psbB, Photosystem II CP47 reaction center protein in Chlamydomonas reinhardtii

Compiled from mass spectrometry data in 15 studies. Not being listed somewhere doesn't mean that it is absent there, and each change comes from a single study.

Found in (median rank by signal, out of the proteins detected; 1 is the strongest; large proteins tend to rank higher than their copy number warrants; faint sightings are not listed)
* cultured cells | rank 32 of 1900 (12 studies, middle half 14 to 63)

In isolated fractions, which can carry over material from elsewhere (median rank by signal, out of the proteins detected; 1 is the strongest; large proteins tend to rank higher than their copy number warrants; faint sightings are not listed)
* cultured cells, membranes | rank 3 of 1800 (1 study)
* cultured cells, thylakoids | rank 4 of 2200 (1 study)
* thylakoids, BN-PAGE gel region | rank 4 of 820 (1 study)
* chloroplasts, thylakoid membranes | rank 11 of 380 (1 study)

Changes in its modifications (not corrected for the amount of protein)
* S503 phosphorylation (P37255): Chlamydomonas reinhardtii cells grown photoautotrophically in TP medium (strains CC-124, CC-125 and CC-4375 IFT46::YFP) | high light for 24 h vs normal light | 3.8× lower (n=12)